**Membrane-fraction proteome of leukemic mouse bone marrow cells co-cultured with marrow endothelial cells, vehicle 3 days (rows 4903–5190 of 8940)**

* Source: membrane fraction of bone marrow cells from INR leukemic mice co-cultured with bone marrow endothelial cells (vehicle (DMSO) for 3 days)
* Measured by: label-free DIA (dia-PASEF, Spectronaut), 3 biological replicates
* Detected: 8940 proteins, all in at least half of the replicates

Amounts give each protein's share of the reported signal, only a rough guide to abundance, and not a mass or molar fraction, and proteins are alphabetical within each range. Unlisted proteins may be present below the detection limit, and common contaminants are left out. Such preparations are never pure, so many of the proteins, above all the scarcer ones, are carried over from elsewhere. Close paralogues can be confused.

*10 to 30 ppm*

| gene | description | annotated in |
| --- | --- | --- |
| Abi2 | Abl interactor 2 | cell projection and lamellipodium |
| Abi3 | ABI gene family member 3 | cytoplasm |
| Adamts1 | A disintegrin and metalloproteinase with thrombospondin motifs 1 | secreted and extracellular space |
| Afg1l | AFG1-like ATPase | mitochondrion |
| Ahsa2 | Activator of 90 kDa heat shock protein ATPase homolog 2 |  |
| Alkbh3 | Alpha-ketoglutarate-dependent dioxygenase alkB homolog 3 | nucleus and cytoplasm |
| Als2 | Alsin |  |
| Ankmy2 | Ankyrin repeat and MYND domain-containing protein 2 | cell projection and cilium |
| Ap4e1 | AP-4 complex subunit epsilon-1 | Golgi |
| Arel1 | Apoptosis-resistant E3 ubiquitin protein ligase 1 |  |
| Arf2 | ADP-ribosylation factor 2 | Golgi |
| Arhgap27 | Rho GTPase-activating protein 27 | cytoplasm and membrane |
| Arhgef10l | Rho guanine nucleotide exchange factor 10-like protein | cytoplasm |
| Arl11 | ADP-ribosylation factor-like protein 11 |  |
| Arl5b | ADP-ribosylation factor-like protein 5B |  |
| Arl6 | ADP-ribosylation factor-like protein 6 | cell projection and cilium membrane |
| Armc6 | Armadillo repeat-containing protein 6 |  |
| Arrdc1 | Arrestin domain-containing protein 1 | cell membrane |
| Ascc2 | Activating signal cointegrator 1 complex subunit 2 | nucleus |
| Aspm | Abnormal spindle-like microcephaly-associated protein homolog | cytoplasm and cytoskeleton |
| Atad5 | ATPase family AAA domain-containing protein 5 | nucleus |
| Atf6 | Cyclic AMP-dependent transcription factor ATF-6 alpha | endoplasmic reticulum and Golgi |
| Atox1 | Copper transport protein ATOX1 |  |
| B3galnt2 | UDP-GalNAc:beta-1,3-N-acetylgalactosaminyltransferase 2 | Golgi and endoplasmic reticulum |
| B4galt3 | Beta-1,4-galactosyltransferase 3 | Golgi |
| Bacc1 | BPTF-associated chromatin complex component 1 | nucleus |
| Bad | Bcl2-associated agonist of cell death | mitochondrion and cytoplasm |
| Bcor | BCL-6 corepressor | nucleus |
| Bltp3b | Bridge-like lipid transfer protein family member 3B | cytoplasm and cytosol |
| Bmx | Cytoplasmic tyrosine-protein kinase BMX | cytoplasm |
| C9orf72 | Guanine nucleotide exchange factor C9orf72 homolog | nucleus and cytoplasm |
| Casp2 | Caspase-2 |  |
| Ccdc167 | Coiled-coil domain-containing protein 167 | membrane |
| Ccs | Copper chaperone for superoxide dismutase | cytoplasm |
| Cd14 | Monocyte differentiation antigen CD14 | cell membrane and secreted |
| Cd33 | Myeloid cell surface antigen CD33 | cell membrane |
| Cd55 | Complement decay-accelerating factor, GPI-anchored | cell membrane |
| Cdk5rap1 | Mitochondrial tRNA methylthiotransferase CDK5RAP1 | mitochondrion |
| Cggbp1 | CGG triplet repeat-binding protein 1 | nucleus |
| Chd1l | Chromodomain-helicase-DNA-binding protein 1-like | nucleus and chromosome |
| Chd8 | Chromodomain-helicase-DNA-binding protein 8 | nucleus |
| Chek2 | Serine/threonine-protein kinase Chk2 | nucleus and pml body |
| Chm | Rab proteins geranylgeranyltransferase component A 1 | cytoplasm and cytosol |
| Chpt1 | Cholinephosphotransferase 1 | Golgi |
| Chtop | Chromatin target of PRMT1 protein | nucleus and nucleolus |
| Cit | Citron Rho-interacting kinase | cytoplasm |
| Clcn4 | H(+)/Cl(-) exchange transporter 4 | early endosome membrane and late endosome membrane |
| Cltb | Clathrin light chain B | cytoplasmic vesicle membrane and membrane |
| Cnot10 | CCR4-NOT transcription complex subunit 10 | cytoplasm and nucleus |
| Cox18 | Cytochrome c oxidase assembly protein COX18, mitochondrial | mitochondrion |
| Cpped1 | Serine/threonine-protein phosphatase CPPED1 | cytoplasm |
| Cpt1c | Palmitoyl thioesterase CPT1C | synapse and cell projection |
| Csf3r | Granulocyte colony-stimulating factor receptor | membrane |
| Csrp2 | Cysteine and glycine-rich protein 2 | nucleus |
| Ctdsp1 | Carboxy-terminal domain RNA polymerase II polypeptide A small phosphatase 1 | nucleus |
| Ctdspl2 | CTD small phosphatase-like protein 2 |  |
| Custos | Protein CUSTOS | nucleus |
| Dab2ip | Disabled homolog 2-interacting protein | cytoplasm and cell membrane |
| Daxx | Death domain-associated protein 6 | cytoplasm and nucleus |
| Dcaf5 | DDB1- and CUL4-associated factor 5 |  |
| Ddx49 | Probable ATP-dependent RNA helicase DDX49 | nucleus and nucleolus |
| Ddx54 | ATP-dependent RNA helicase DDX54 | nucleus and nucleolus |
| Dennd4c | DENN domain-containing protein 4C | cytoplasmic vesicle membrane and cell membrane |
| Dlgap4 | Disks large-associated protein 4 | membrane |
| Dnaja4 | DnaJ homolog subfamily A member 4 | membrane |
| Dnajc30 | DnaJ homolog subfamily C member 30, mitochondrial | mitochondrion |
| Dnase1l1 | Deoxyribonuclease-1-like 1 | endoplasmic reticulum |
| Dnmt3a | DNA (cytosine-5)-methyltransferase 3A | nucleus and chromosome |
| Dnttip2 | Deoxynucleotidyltransferase terminal-interacting protein 2 | nucleus and nucleolus |
| Dpy19l4 | Probable C-mannosyltransferase DPY19L4 | membrane |
| Dse | Dermatan-sulfate epimerase | endoplasmic reticulum and Golgi |
| Dtd2 | D-aminoacyl-tRNA deacylase 2 | cytoplasm |
| Ect2 | Protein ECT2 | nucleus and cytoplasm |
| Efl1 | Elongation factor-like GTPase 1 |  |
| Eif1a | Eukaryotic translation initiation factor 1A | cytoplasm |
| Eif4e3 | Eukaryotic translation initiation factor 4E type 3 |  |
| Entpd7 | Ectonucleoside triphosphate diphosphohydrolase 7 | cytoplasmic vesicle membrane |
| Ep300 | Histone acetyltransferase p300 | cytoplasm and nucleus |
| Ercc6l | DNA excision repair protein ERCC-6-like | chromosome and centromere |
| Fam111a | Serine protease FAM111A | nucleus and chromosome |
| Fam210b | Protein FAM210B, mitochondrial | mitochondrion |
| Fbxl2 | F-box/LRR-repeat protein 2 | membrane |
| Fcgr3 | Low affinity immunoglobulin gamma Fc region receptor III | cell membrane |
| Fcsk | L-fucose kinase |  |
| Fermt2 | Fermitin family homolog 2 | cytoplasm and cell cortex |
| Fgd3 | FYVE, RhoGEF and PH domain-containing protein 3 | cytoplasm and cytoskeleton |
| Fhip2a | FHF complex subunit HOOK interacting protein 2A |  |
| Fkbp7 | Peptidyl-prolyl cis-trans isomerase FKBP7 | endoplasmic reticulum |
| Fosl2 | Fos-related antigen 2 | nucleus |
| Foxk1 | Forkhead box protein K1 | nucleus and cytoplasm |
| Fry | Protein furry homolog | cytoplasm and cytoskeleton |
| Fto | Alpha-ketoglutarate-dependent dioxygenase FTO | nucleus and cytoplasm |
| Fv4 | Retrovirus-related Env polyprotein from Fv-4 locus |  |
| Fzr1 | Fizzy-related protein homolog |  |
| Gclc | Glutamate--cysteine ligase catalytic subunit |  |
| Ggct | Gamma-glutamylcyclotransferase |  |
| Gins1 | DNA replication complex GINS protein PSF1 | nucleus and chromosome |
| Glrx2 | Glutaredoxin-2, mitochondrial | mitochondrion and nucleus |
| Gng11 | Guanine nucleotide-binding protein G(I)/G(S)/G(O) subunit gamma-11 | cell membrane |
| Gnl1 | Guanine nucleotide-binding protein-like 1 |  |
| Gnl3l | Guanine nucleotide-binding protein-like 3-like protein | nucleus and nucleolus |
| Gpt2 | Alanine aminotransferase 2 |  |
| Grsf1 | G-rich sequence factor 1 | mitochondrion |
| Gtf2e1 | General transcription factor IIE subunit 1 | nucleus |
| Gtf3c1 | General transcription factor 3C polypeptide 1 | nucleus |
| Helz | Probable helicase with zinc finger domain | nucleus |
| Hirip3 | HIRA-interacting protein 3 | nucleus |
| Hps5 | BLOC-2 complex member HPS5 | cytoplasm and cytosol |
| Hyal2 | Hyaluronidase-2 | cell membrane |
| Ikbkg | NF-kappa-B essential modulator | cytoplasm and nucleus |
| Il12rb1 | Interleukin-12 receptor subunit beta-1 | membrane |
| Imp4 | U3 small nucleolar ribonucleoprotein protein IMP4 | nucleus and nucleolus |
| Ints12 | Integrator complex subunit 12 | nucleus |
| Ipo11 | Importin-11 | cytoplasm and nucleus |
| Irf2bp1 | Interferon regulatory factor 2-binding protein 1 | nucleus |
| Isy1 | Pre-mRNA-splicing factor ISY1 homolog | nucleus |
| Isyna1 | Inositol-3-phosphate synthase 1 | cytoplasm |
| Jmjd8 | JmjC domain-containing protein 8 | endoplasmic reticulum and cytoplasm |
| Kat8 | Histone acetyltransferase KAT8 | nucleus and chromosome |
| Kdm4b | Lysine-specific demethylase 4B | nucleus |
| Kif2c | Kinesin-like protein KIF2C | cytoplasm and cytoskeleton |
| Kifbp | KIF-binding protein | cytoplasm and cytoskeleton |
| Lage3 | EKC/KEOPS complex subunit Lage3 | cytoplasm and nucleus |
| Lat2 | Linker for activation of T-cells family member 2 | cell membrane |
| Leng1 | Leukocyte receptor cluster member 1 homolog |  |
| Lmbrd2 | G-protein coupled receptor-associated protein LMBRD2 | cell membrane |
| Lmtk2 | Serine/threonine-protein kinase LMTK2 | membrane |
| Loxl2 | Lysyl oxidase homolog 2 | secreted and extracellular space |
| Lpxn | Leupaxin | cytoplasm and cell junction |
| Lrrc8d | Volume-regulated anion channel subunit LRRC8D | cell membrane and endoplasmic reticulum |
| Lsm5 | U6 snRNA-associated Sm-like protein LSm5 | nucleus |
| Lzic | Protein LZIC |  |
| Mad2l1bp | MAD2L1-binding protein | nucleus and nucleoplasm |
| Malt1 | Mucosa-associated lymphoid tissue lymphoma translocation protein 1 homolog | cytoplasm and perinuclear region |
| Map3k1 | Mitogen-activated protein kinase kinase kinase 1 |  |
| Map4 | Microtubule-associated protein 4 | cytoplasm and cytoskeleton |
| Marveld2 | MARVEL domain-containing protein 2 | cell membrane and cell junction |
| Mast4 | Microtubule-associated serine/threonine-protein kinase 4 | cytoplasm |
| Mcrip1 | Mapk-regulated corepressor-interacting protein 1 | nucleus and cytoplasm |
| Meak7 | MTOR-associated protein MEAK7 | membrane and cytoplasm |
| Med25 | Mediator of RNA polymerase II transcription subunit 25 | nucleus |
| Mef2c | Myocyte-specific enhancer factor 2C | nucleus and cytoplasm |
| Mest | Mesoderm-specific transcript protein | endoplasmic reticulum |
| Mfap3 | Microfibril-associated glycoprotein 3 | cell membrane |
| Mfsd3 | Major facilitator superfamily domain-containing protein 3 | membrane |
| Mib1 | E3 ubiquitin-protein ligase MIB1 | cytoplasm and cytoskeleton |
| Mindy3 | Ubiquitin carboxyl-terminal hydrolase MINDY-3 | nucleus |
| Mob2 | MOB kinase activator 2 | nucleus and cytoplasm |
| Mrfap1 | MORF4 family-associated protein 1 | nucleus and cytoplasm |
| Mrgbp | MRG/MORF4L-binding protein | nucleus |
| Mrpl14 | Large ribosomal subunit protein uL14m | mitochondrion |
| Mterf2 | Transcription termination factor 2, mitochondrial | mitochondrion |
| Mtmr1 | Phosphatidylinositol-3-phosphate phosphatase MTMR1 | cell membrane and cytoplasm |
| Mtres1 | Mitochondrial transcription rescue factor 1 | mitochondrion |
| Mttp | Microsomal triglyceride transfer protein large subunit | endoplasmic reticulum and Golgi |
| Myo1e | Unconventional myosin-Ie | cytoplasm and cell junction |
| Narf | Nuclear prelamin A recognition factor | nucleus |
| Nasp | Nuclear autoantigenic sperm protein | cytoplasm and nucleus |
| Nat2 | Arylamine N-acetyltransferase 2 | cytoplasm |
| Nck2 | Cytoplasmic protein NCK2 | cytoplasm and endoplasmic reticulum |
| Ncor2 | Nuclear receptor corepressor 2 | nucleus |
| Nde1 | Nuclear distribution protein nudE homolog 1 | cytoplasm and cytoskeleton |
| Nfyc | Nuclear transcription factor Y subunit gamma | nucleus |
| Nosip | Nitric oxide synthase-interacting protein | cytoplasm and nucleus |
| Nudt14 | Uridine diphosphate glucose pyrophosphatase NUDT14 | cytoplasm |
| Nuf2 | Kinetochore protein Nuf2 | nucleus and chromosome |
| Nup35 | Nucleoporin NUP35 | nucleus and nuclear pore complex |
| Osgepl1 | tRNA N6-adenosine threonylcarbamoyltransferase, mitochondrial | mitochondrion |
| Otulin | Ubiquitin thioesterase otulin | cytoplasm |
| Oxr1 | Oxidation resistance protein 1 | mitochondrion and nucleus |
| Parp12 | Protein mono-ADP-ribosyltransferase PARP12 | nucleus and Golgi |
| Paxip1 | PAX-interacting protein 1 | nucleus and chromosome |
| Pbrm1 | Protein polybromo-1 | nucleus |
| Pclaf | PCNA-associated factor | nucleus and cytoplasm |
| Pcnt | Pericentrin | cytoplasm and cytoskeleton |
| Pdpk1 | 3-phosphoinositide-dependent protein kinase 1 | cytoplasm and nucleus |
| Phc3 | Polyhomeotic-like protein 3 | nucleus |
| Phf23 | PHD finger protein 23 | nucleus and cytoplasm |
| Phkb | Phosphorylase b kinase regulatory subunit beta | cell membrane |
| Pirb | Paired immunoglobulin-like receptor B | cell membrane |
| Pisd | Phosphatidylserine decarboxylase proenzyme, mitochondrial | mitochondrion and cytoplasm |
| Plekhb2 | Pleckstrin homology domain-containing family B member 2 | recycling endosome membrane |
| Plekhh3 | Pleckstrin homology domain-containing family H member 3 |  |
| Pole2 | DNA polymerase epsilon subunit 2 | nucleus |
| Polr1f | DNA-directed RNA polymerase I subunit RPA43 | nucleus and nucleolus |
| Ppan | Suppressor of SWI4 1 homolog | nucleus and nucleolus |
| Ppcs | Phosphopantothenate--cysteine ligase |  |
| Ppfia2 | Liprin-alpha-2 | cytoplasm and cell surface |
| Ppfibp1 | Liprin-beta-1 | cytoplasm and cell cortex |
| Prnp | Major prion protein | cell membrane and Golgi |
| Psmd10 | 26S proteasome non-ATPase regulatory subunit 10 | cytoplasm and nucleus |
| Psmg4 | Proteasome assembly chaperone 4 |  |
| Ptgr2 | Prostaglandin reductase 2 | cytoplasm |
| Pusl1 | tRNA pseudouridine synthase-like 1 |  |
| Pxylp1 | 2-phosphoxylose phosphatase 1 | Golgi |
| Rab13 | Ras-related protein Rab-13 | cell membrane and cytoplasmic vesicle membrane |
| Rabepk | Rab9 effector protein with kelch motifs | cytoplasm and endosome membrane |
| Raet1d | Retinoic acid early-inducible protein 1-delta | cell membrane |
| Ralgapa2 | Ral GTPase-activating protein subunit alpha-2 | cytoplasm |
| Rassf4 | Ras association domain-containing protein 4 |  |
| Rbms1 | RNA-binding motif, single-stranded-interacting protein 1 | nucleus |
| Rel | Proto-oncogene c-Rel | nucleus |
| Rmnd5a | E3 ubiquitin-protein ligase RMND5A | nucleus and nucleoplasm |
| Rnf141 | RING finger protein 141 | membrane |
| Rngtt | mRNA-capping enzyme | nucleus |
| Rogdi | Protein rogdi homolog | nucleus and presynapse |
| Rpf2 | Ribosome production factor 2 homolog | nucleus and nucleolus |
| Rpp14 | Ribonuclease P protein subunit p14 | nucleus and nucleolus |
| Rps26 | Small ribosomal subunit protein eS26 | cytoplasm and cytosol |
| Rps6kb1 | Ribosomal protein S6 kinase beta-1 | cytoplasm and synapse |
| Rrs1 | Ribosome biogenesis regulatory protein homolog | nucleus and nucleolus |
| Rspry1 | RING finger and SPRY domain-containing protein 1 | secreted |
| Runx2 | Runt-related transcription factor 2 | nucleus and cytoplasm |
| S100a13 | Protein S100-A13 | cytoplasm and secreted |
| Samd4b | Protein Smaug homolog 2 | cytoplasm and nucleus |
| Sap30 | Histone deacetylase complex subunit SAP30 | nucleus |
| Sart1 | U4/U6.U5 tri-snRNP-associated protein 1 | nucleus |
| Sdhaf2 | Succinate dehydrogenase assembly factor 2, mitochondrial | mitochondrion |
| Sema4b | Semaphorin-4B | membrane |
| Sema4c | Semaphorin-4C | postsynaptic density membrane and cytoplasmic vesicle |
| Serf2 | Small EDRK-rich factor 2 |  |
| Sfr1 | Swi5-dependent recombination DNA repair protein 1 homolog | nucleus |
| Sfswap | Splicing factor, suppressor of white-apricot homolog | nucleus |
| Sft2d1 | Vesicle transport protein SFT2A | membrane |
| Sgf29 | SAGA-associated factor 29 | nucleus |
| Shank3 | SH3 and multiple ankyrin repeat domains protein 3 | cytoplasm and synapse |
| Sik3 | Serine/threonine-protein kinase SIK3 | cytoplasm |
| Sirt3 | NAD-dependent protein deacetylase sirtuin-3 | mitochondrion and cytoplasm |
| Slc16a10 | Monocarboxylate transporter 10 | cell membrane and basolateral cell membrane |
| Slc17a5 | Sialin | basolateral cell membrane and cytoplasmic vesicle |
| Slc26a2 | Sulfate transporter | cell membrane and apical cell membrane |
| Slco4a1 | Solute carrier organic anion transporter family member 4A1 | cell membrane |
| Smg5 | Nonsense-mediated mRNA decay factor SMG5 | cytoplasm and nucleus |
| Smg6 | Telomerase-binding protein EST1A | nucleus and nucleolus |
| Snx13 | Sorting nexin-13 | early endosome membrane |
| Snx25 | Sorting nexin-25 | endosome membrane |
| Snx30 | Sorting nexin-30 | early endosome membrane |
| Snx8 | Sorting nexin-8 | early endosome membrane |
| Sod1 | Superoxide dismutase [Cu-Zn] | cytoplasm and nucleus |
| Sorbs2 | Sorbin and SH3 domain-containing protein 2 | cytoplasm and perinuclear region |
| Spag9 | C-Jun-amino-terminal kinase-interacting protein 4 | cytoplasm and perinuclear region |
| Spats2 | Spermatogenesis-associated serine-rich protein 2 | cytoplasm |
| St3gal4 | CMP-N-acetylneuraminate-beta-galactosamide-alpha-2,3-sialyltransferase 4 | Golgi |
| Stard7 | StAR-related lipid transfer protein 7, mitochondrial | mitochondrion |
| Syf2 | Pre-mRNA-splicing factor SYF2 | nucleus |
| Tbc1d10a | TBC1 domain family member 10A | cell projection and microvillus |
| Tdrd3 | Tudor domain-containing protein 3 | cytoplasm and nucleus |
| Tefm | Transcription elongation factor, mitochondrial | mitochondrion |
| Tgfbr2 | TGF-beta receptor type-2 | cell membrane and membrane raft |
| Tmem106a | Transmembrane protein 106A | cell membrane |
| Tmem175 | Endosomal/lysosomal proton channel TMEM175 | endosome membrane and lysosome |
| Tmem186 | Transmembrane protein 186 | mitochondrion |
| Tmem219 | Insulin-like growth factor-binding protein 3 receptor | cell membrane |
| Tmem63b | Mechanosensitive cation channel TMEM63B | cell membrane and endoplasmic reticulum |
| Tmem87b | Transmembrane protein 87B | Golgi |
| Tpcn2 | Two pore channel protein 2 | late endosome membrane and lysosome |
| Tpm4 | Tropomyosin alpha-4 chain | cytoplasm and cytoskeleton |
| Trim11 | E3 ubiquitin-protein ligase TRIM11 | cytoplasm and nucleus |
| Trim32 | E3 ubiquitin-protein ligase TRIM32 | cytoplasm |
| Trim56 | E3 ubiquitin-protein ligase TRIM56 | cytoplasm |
| Trmt1l | tRNA (guanine(27)-N(2))-dimethyltransferase | nucleus and nucleolus |
| Ttc33 | Tetratricopeptide repeat protein 33 |  |
| Tvp23b | Golgi apparatus membrane protein TVP23 homolog B | membrane |
| Tyk2 | Non-receptor tyrosine-protein kinase TYK2 |  |
| Ubap1 | Ubiquitin-associated protein 1 | cytoplasm and cytosol |
| Ube2f | NEDD8-conjugating enzyme UBE2F |  |
| Ube2g2 | Ubiquitin-conjugating enzyme E2 G2 | endoplasmic reticulum and lipid droplet |
| Ubxn7 | UBX domain-containing protein 7 | nucleus |
| Uimc1 | BRCA1-A complex subunit RAP80 | nucleus |
| Usp9y | Ubiquitin carboxyl-terminal hydrolase 9Y |  |
| Utp15 | U3 small nucleolar RNA-associated protein 15 homolog | nucleus and nucleolus |
| Utp18 | U3 small nucleolar RNA-associated protein 18 homolog | nucleus and nucleolus |
| Utp4 | U3 small nucleolar RNA-associated protein 4 homolog | nucleus and nucleolus |
| Vps4a | Vacuolar protein sorting-associated protein 4A | late endosome membrane and midbody |
| Vps50 | Syndetin | recycling endosome and membrane |
| Vrk3 | Serine/threonine-protein kinase VRK3 | nucleus and cytoplasm |
| Wdr70 | WD repeat-containing protein 70 |  |
| Whamm | WASP homolog-associated protein with actin, membranes and microtubules | cytoplasm and endoplasmic reticulum |
| Yrdc | Threonylcarbamoyl-AMP synthase | cytoplasm and mitochondrion |
| Ythdc1 | YTH domain-containing protein 1 | nucleus |
| Ythdc2 | 3'-5' RNA helicase YTHDC2 | cytoplasm and perinuclear region |
| Zfyve1 | Zinc finger FYVE domain-containing protein 1 | Golgi and endoplasmic reticulum |
| Zfyve27 | Protrudin | recycling endosome membrane and endoplasmic reticulum |
| Znf276 | Zinc finger protein 276 | nucleus and chromosome |
| Znf593 | Zinc finger protein 593 | nucleus and nucleolus |
| Znf654 | Zinc finger protein 654 | nucleus |
| Zwint | Outer kinetochore KNL1 complex subunit ZWINT | nucleus and chromosome |
| Zzef1 | Zinc finger ZZ-type and EF-hand domain-containing protein 1 |  |